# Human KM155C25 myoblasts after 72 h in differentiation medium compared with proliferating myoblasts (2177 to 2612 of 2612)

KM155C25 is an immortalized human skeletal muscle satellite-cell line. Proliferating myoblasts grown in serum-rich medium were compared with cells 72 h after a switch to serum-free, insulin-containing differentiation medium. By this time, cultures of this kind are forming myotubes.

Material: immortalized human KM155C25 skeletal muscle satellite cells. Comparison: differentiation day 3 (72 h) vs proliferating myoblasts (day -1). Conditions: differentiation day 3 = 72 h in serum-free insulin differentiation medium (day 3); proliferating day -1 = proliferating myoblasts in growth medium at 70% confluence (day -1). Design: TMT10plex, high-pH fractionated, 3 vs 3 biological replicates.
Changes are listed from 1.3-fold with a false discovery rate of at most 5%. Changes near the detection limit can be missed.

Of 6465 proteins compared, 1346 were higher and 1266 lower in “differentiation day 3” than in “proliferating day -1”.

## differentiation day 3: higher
gene name	fold change	replicates agreeing
NHERF2	1.4x	3/3
STT3A	1.4x	3/3
MYOD1	1.4x	3/3
CROCC	1.4x	3/3
PRKACB	1.4x	3/3
LMAN1	1.4x	3/3
CD276	1.4x	3/3
OSTM1	1.4x	3/3
TMEM161A	1.4x	3/3
DCAF6	1.4x	3/3
NDUFS1	1.4x	3/3
RABL2B	1.4x	3/3
BACH1	1.4x	3/3
COG2	1.4x	3/3
PHB2	1.4x	3/3
GPR89B	1.4x	3/3
MCCC2	1.4x	3/3
SLC5A3	1.4x	3/3
GCLC	1.4x	3/3
ACSF2	1.4x	3/3
TXN2	1.4x	3/3
RUFY3	1.4x	3/3
PSPH	1.4x	3/3
GNL3L	1.4x	3/3
PEX5	1.4x	3/3
ATP5ME	1.4x	3/3
ETFB	1.4x	3/3
LSM1	1.4x	3/3
SHFL	1.4x	3/3
BCLAF1	1.4x	3/3
TMX4	1.3x	3/3
ALAD	1.3x	3/3
ALKBH5	1.3x	3/3
THTPA	1.3x	3/3
EXOC6B	1.3x	3/3
AHI1	1.3x	3/3
BCL6	1.3x	3/3
ALDOC	1.3x	3/3
ERAP1	1.3x	3/3
ATP6V0A1	1.3x	3/3
SDSL	1.3x	3/3
SUPV3L1	1.3x	3/3
DHRS7	1.3x	3/3
SPART	1.3x	3/3
MTRR	1.3x	3/3
AGPAT3	1.3x	3/3
DOCK11	1.3x	3/3
TEX10	1.3x	3/3
SLC16A1	1.3x	3/3
RRAD	1.3x	3/3
HINT2	1.3x	3/3
DECR2	1.3x	3/3
MFN2	1.3x	3/3
GLA	1.3x	3/3
EIF4E2	1.3x	3/3
HSDL2	1.3x	3/3
RNF123	1.3x	3/3
ABRAXAS1	1.3x	3/3
RPF2	1.3x	3/3
TMED9	1.3x	3/3
MTMR1	1.3x	3/3
SH2B1	1.3x	3/3
P2RX6	1.3x	3/3
C1QBP	1.3x	3/3
PLEKHM2	1.3x	3/3
CALR	1.3x	3/3
MRPS26	1.3x	3/3
NT5DC3	1.3x	3/3
PLEKHF1	1.3x	3/3
USP19	1.3x	3/3
SPRYD4	1.3x	3/3
FLVCR2	1.3x	3/3
LARP1B	1.3x	3/3
MTFMT	1.3x	3/3
LRP6	1.3x	3/3
HIPK3	1.3x	3/3
MRPL55	1.3x	3/3
DDI2	1.3x	3/3
EARS2	1.3x	3/3
FAM219B	1.3x	3/3
CMBL	1.3x	3/3
VDAC2	1.3x	3/3
SPG7	1.3x	3/3
PRDX5	1.3x	3/3
RELCH	1.3x	3/3
ACAT1	1.3x	3/3
DBN1	1.3x	3/3
BOD1	1.3x	3/3
ARHGAP12	1.3x	3/3
AARS1	1.3x	3/3
DCAF1	1.3x	3/3
PDIA3	1.3x	3/3
NDUFB9	1.3x	3/3
CALU	1.3x	3/3
MADD	1.3x	3/3
COL5A2	1.3x	3/3
UQCRH	1.3x	3/3
ZMYM2	1.3x	3/3
BRD3	1.3x	3/3
TMEM47	1.3x	3/3
NDUFB8	1.3x	3/3
AP3S2	1.3x	3/3
NEK9	1.3x	3/3
DST	1.3x	3/3
PREP	1.3x	3/3
ABCB8	1.3x	3/3
KCNJ6	1.3x	3/3
SLC25A51	1.3x	3/3
EXOG	1.3x	3/3
SBF2	1.3x	3/3
ITPR2	1.3x	3/3
LLPH	1.3x	3/3
SERINC1	1.3x	3/3
SCRIB	1.3x	3/3
MACROH2A1	1.3x	3/3
GMDS	1.3x	3/3
RAB11FIP3	1.3x	3/3
ENDOG	1.3x	3/3
IMPACT	1.3x	3/3
ERCC4	1.3x	3/3
CAPN1	1.3x	3/3
USP3	1.3x	3/3
SPTBN1	1.3x	3/3
OSGEP	1.3x	3/3
SLC25A12	1.3x	3/3
WASHC4	1.3x	3/3
UBE2D1	1.3x	3/3
ATP13A1	1.3x	3/3
SOX4	1.3x	3/3
MRPS22	1.3x	3/3
DLAT	1.3x	3/3
COX5A	1.3x	3/3
NSF	1.3x	3/3
ARMC9	1.3x	3/3
ISOC2	1.3x	3/3
GNB1	1.3x	3/3
DENND5B	1.3x	3/3
CYP2U1	1.3x	3/3
ARIH1	1.3x	3/3
SARM1	1.3x	3/3
FBXL17	1.3x	3/3
PRKACA	1.3x	3/3
PAK1	1.3x	3/3
NUDT16	1.3x	3/3
MTMR3	1.3x	3/3
PDP1	1.3x	3/3
LIMS4	1.3x	3/3
NDUFA7	1.3x	3/3
NDUFAF5	1.3x	3/3
MTOR	1.3x	3/3
TMEM259	1.3x	3/3
PGK1	1.3x	3/3
SBF1	1.3x	3/3
IDH3G	1.3x	3/3
FAHD1	1.3x	3/3
SLC17A5	1.3x	3/3
PTEN	1.3x	3/3
TRAP1	1.3x	3/3
TMED7	1.3x	3/3
OTUD4	1.3x	3/3
CCS	1.3x	3/3
ERI3	1.3x	3/3
SRPK2	1.3x	3/3
MRPL24	1.3x	3/3
FAM120C	1.3x	3/3
PPFIA1	1.3x	3/3
SAMD4A	1.3x	3/3
GOLGA4	1.3x	3/3
VAC14	1.3x	3/3
TSPO	1.3x	3/3
MRPS6	1.3x	3/3
PTPMT1	1.3x	3/3
R3HCC1	1.3x	3/3
DNAJC3	1.3x	3/3
HSBP1	1.3x	3/3
ECI2	1.3x	3/3
UQCRB	1.3x	3/3
DDHD1	1.3x	3/3
EHD2	1.3x	3/3
CCDC43	1.3x	3/3
RAP2A	1.3x	3/3
TMEM43	1.3x	3/3
RIDA	1.3x	3/3
OSBPL3	1.3x	3/3
ARK2N	1.3x	3/3
PTBP2	1.3x	3/3
DHCR24	1.3x	3/3
CRLF3	1.3x	3/3
MFSD11	1.3x	3/3
MRPL22	1.3x	3/3
USP14	1.3x	3/3
CTBP1	1.3x	3/3
GK3	1.3x	3/3
MBTPS2	1.3x	3/3
MAP7D1	1.3x	3/3
PLA2G15	1.3x	3/3
ATAT1	1.3x	3/3
USP5	1.3x	3/3
VAPA	1.3x	3/3
MFN1	1.3x	3/3
AKR1C1	1.3x	3/3
IFT140	1.3x	3/3
ALS2	1.3x	3/3
PTDSS1	1.3x	3/3
NFKB2	1.3x	3/3
CMAS	1.3x	3/3
TNPO2	1.3x	3/3
PURA	1.3x	3/3
SDHAF2	1.3x	3/3
SCP2	1.3x	3/3
XPNPEP1	1.3x	3/3
MTIF3	1.3x	3/3
FIS1	1.3x	3/3
MRPL18	1.3x	3/3
MRPS35	1.3x	3/3
MRPL21	1.3x	3/3
WDR3	1.3x	3/3
TOP2B	1.3x	3/3
CHMP4B	1.3x	3/3
ACADVL	1.3x	3/3
CTNNBIP1	1.3x	3/3
TBK1	1.3x	3/3
HSP90B1	1.3x	3/3
IFI16	1.3x	3/3
TTC39B	1.3x	3/3
CTNND1	1.3x	3/3
CENPC	1.3x	3/3
MECR	1.3x	3/3
TTC1	1.3x	3/3
EPHX1	1.3x	3/3
RRM2B	1.3x	3/3
TBC1D10B	1.3x	3/3
ITGA4	1.3x	3/3
RAB6A	1.3x	3/3
PARP10	1.3x	3/3
SLITRK4	1.3x	3/3
DCAF11	1.3x	3/3
ZNRD2	1.3x	3/3
SPTAN1	1.3x	3/3
CD81	1.3x	3/3
AGPS	1.3x	3/3
MRPL39	1.3x	3/3
PPM1B	1.3x	3/3
TOR3A	1.3x	3/3
DNPH1	1.3x	3/3
UBR3	1.3x	3/3
PAXX	1.3x	3/3
SLC4A2	1.3x	3/3
RUSF1	1.3x	3/3
CTNNB1	1.3x	3/3
MRPL27	1.3x	3/3
ZFYVE26	1.3x	3/3
AUH	1.3x	3/3
STOML2	1.3x	3/3
OXSM	1.3x	3/3
MVB12A	1.3x	3/3
GNA13	1.3x	3/3
C2CD2L	1.3x	3/3

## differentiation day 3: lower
gene	fold change	replicates agreeing
CUL4B	1.3x	3/3
AFG2A	1.3x	3/3
RPL35A	1.3x	3/3
NAPA	1.3x	3/3
ABCE1	1.3x	3/3
STAM2	1.3x	3/3
SHC1	1.3x	3/3
ARFGAP3	1.3x	3/3
WNK1	1.3x	3/3
INPP5F	1.3x	3/3
EIF2AK1	1.3x	3/3
PPME1	1.3x	3/3
CS	1.3x	3/3
COPZ2	1.3x	3/3
TCF20	1.3x	3/3
OTUB1	1.3x	3/3
FTSJ1	1.3x	3/3
CDKAL1	1.3x	3/3
BRD9	1.3x	3/3
NFXL1	1.3x	3/3
SNRPC	1.3x	3/3
YIPF5	1.3x	3/3
EIF3F	1.3x	3/3
INO80	1.3x	3/3
ADPGK	1.3x	3/3
MYO1B	1.3x	3/3
SLC38A1	1.3x	3/3
FAM177A1	1.3x	3/3
LMO7	1.3x	3/3
AAMDC	1.3x	3/3
NUDC	1.3x	3/3
CASP4	1.3x	3/3
CFAP36	1.3x	3/3
TRADD	1.3x	3/3
NOM1	1.3x	3/3
IPO5	1.3x	3/3
NDC1	1.3x	3/3
ARPC2	1.3x	3/3
KCNK6	1.3x	3/3
SAE1	1.3x	3/3
SHMT1	1.3x	3/3
MKLN1	1.3x	3/3
RASA3	1.3x	3/3
COPA	1.3x	3/3
FZD1	1.3x	3/3
RFK	1.3x	3/3
RPL23A	1.3x	3/3
TBCB	1.3x	3/3
EIF2S3	1.3x	3/3
NOP16	1.3x	3/3
GGCX	1.3x	3/3
HDAC2	1.3x	3/3
RING1	1.3x	3/3
POSTN	1.3x	3/3
SNRPA	1.3x	3/3
DNM1L	1.3x	3/3
EMG1	1.3x	3/3
GBP1	1.3x	3/3
ACYP1	1.3x	3/3
DNAJB14	1.3x	3/3
FAM50A	1.3x	3/3
TRAPPC5	1.3x	3/3
PMS1	1.3x	3/3
CAPRIN2	1.3x	3/3
ANKRD27	1.3x	3/3
TMEM179B	1.3x	3/3
STARD5	1.3x	3/3
EXOSC10	1.3x	3/3
POP1	1.3x	3/3
LRRC42	1.3x	3/3
DDX5	1.3x	3/3
OGFRL1	1.3x	3/3
RAB8B	1.3x	3/3
ATG3	1.3x	3/3
KPNA3	1.3x	3/3
PTAR1	1.3x	3/3
NCOR1	1.3x	3/3
TXLNG	1.3x	3/3
APPL2	1.3x	3/3
PTMS	1.3x	3/3
DDAH1	1.3x	3/3
RBM7	1.3x	3/3
ZNF444	1.3x	3/3
RALA	1.3x	3/3
DPH6	1.3x	3/3
ORMDL2	1.3x	3/3
RPS4X	1.3x	3/3
HNRNPU	1.3x	3/3
FAS	1.3x	3/3
EIF1AD	1.3x	3/3
HPS3	1.3x	3/3
CBL	1.3x	3/3
TMEM184B	1.3x	3/3
FRS2	1.3x	3/3
MIER3	1.3x	3/3
COMMD3	1.3x	3/3
FGD4	1.3x	3/3
LTV1	1.3x	3/3
MPHOSPH6	1.3x	3/3
CXorf38	1.3x	3/3
RBBP9	1.3x	3/3
FMNL3	1.3x	3/3
RIPK1	1.3x	3/3
NEDD8	1.3x	3/3
SORBS3	1.3x	3/3
ARCN1	1.3x	3/3
STAU1	1.3x	3/3
PFDN1	1.3x	3/3
PPFIBP1	1.3x	3/3
FAM3C	1.3x	3/3
EIF4EBP1	1.3x	3/3
TUBA4A	1.3x	3/3
CKAP5	1.3x	3/3
SMS	1.3x	3/3
ITGB1	1.3x	3/3
PCBP2	1.3x	3/3
SNX5	1.3x	3/3
APLP2	1.3x	3/3
COMMD4	1.3x	3/3
PEF1	1.3x	3/3
SCAF11	1.3x	3/3
BCAP29	1.3x	3/3
UTP23	1.3x	3/3
MAPK7	1.3x	3/3
CKAP4	1.3x	3/3
RPAP3	1.3x	3/3
MBOAT2	1.3x	3/3
DGKA	1.3x	3/3
PPP2R5E	1.3x	3/3
DYNC1H1	1.3x	3/3
DLG5	1.3x	3/3
TBL1XR1	1.3x	3/3
ZWILCH	1.3x	3/3
SELENOT	1.3x	3/3
PPIL4	1.3x	3/3
UGP2	1.3x	3/3
PDS5A	1.3x	3/3
DCTD	1.3x	3/3
IMPDH1	1.3x	3/3
EXOSC5	1.3x	3/3
MINDY3	1.3x	3/3
HIP1R	1.3x	3/3
NFU1	1.3x	3/3
PAM	1.3x	3/3
MARK2	1.3x	3/3
COPS2	1.3x	3/3
EPS15L1	1.3x	3/3
SLC27A4	1.3x	3/3
TPD52L2	1.3x	3/3
RAP1GDS1	1.3x	3/3
CUSTOS	1.3x	3/3
VTA1	1.3x	3/3
ARMT1	1.3x	3/3
CCDC12	1.3x	3/3
NAA50	1.3x	3/3
RBMX2	1.3x	3/3
SYNCRIP	1.3x	3/3
TRIM28	1.3x	3/3
METAP1	1.3x	3/3
LPCAT1	1.3x	3/3
ADIRF	1.3x	3/3
H1-3	1.3x	3/3
SNUPN	1.3x	3/3
PTPN18	1.3x	3/3
OXR1	1.3x	3/3
TXNDC12	1.3x	3/3
SMG6	1.3x	3/3
MYLK	1.3x	3/3
GPSM1	1.3x	3/3
RETSAT	1.3x	3/3
NVL	1.3x	3/3
CCDC88A	1.3x	3/3
FERMT3	1.3x	3/3
EIF3M	1.3x	3/3
PIH1D1	1.3x	3/3
LRRFIP2	1.3x	3/3
ASCC3	1.3x	3/3
U2AF1L5	1.3x	3/3